Drosophila melanogaster CAH2 Carbonic anhydrase 2, isoform A

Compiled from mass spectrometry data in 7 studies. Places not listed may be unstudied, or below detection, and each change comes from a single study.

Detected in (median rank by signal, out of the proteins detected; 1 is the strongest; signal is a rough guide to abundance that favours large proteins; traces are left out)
  head: #1500 of 5300 (3 studies, 1400 to 1600)
  prepupa: #1800 of 6900 (1 study)
  larva: #2500 of 5100 (2 studies, 2000 to 3000)
  testis: #2700 of 5700 (1 study)

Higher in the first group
  P. entomophila infection (16 h) vs uninfected, in dissected guts of adult female Drosophila melanogaster: 1.6× (n=5)
  POLγ exonuclease-deficient mtDNA mutator vs tamas wild-type control, in whole third instar Drosophila melanogaster larvae: 2.2× (n=4)

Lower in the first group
  POLγ exonuclease-deficient mtDNA mutator vs tamas wild-type control, in fat body of third instar Drosophila melanogaster larvae: 6.1× (n=4)
  heterozygous atg2 mutation vs mtDNA mutator alone, in whole third instar Drosophila melanogaster larvae: 1.5× (n=4)